== Trypanosoma brucei Tb927.5.1460 (Possible lysine decarboxylase, putative) ==

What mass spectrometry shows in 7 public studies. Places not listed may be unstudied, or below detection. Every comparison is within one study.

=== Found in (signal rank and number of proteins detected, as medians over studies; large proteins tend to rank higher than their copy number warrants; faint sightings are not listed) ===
- cultured cells; no. 430 of 3700 (4 studies, 190 to 970)
- bloodstream form; no. 560 of 3900 (1 study)

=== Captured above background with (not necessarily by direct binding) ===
- YFP-BDF3 pull-down vs untagged control [anti-GFP pull-downs from Trypanosoma brucei bloodstream-form cells]: 2x (n=3)
- PABP1-TurboID pull-down vs untagged wild-type control [streptavidin pull-downs of biotinylated proteins from Trypanosoma brucei bloodstream-form cells]: quantified only in PABP1 bait (n=3)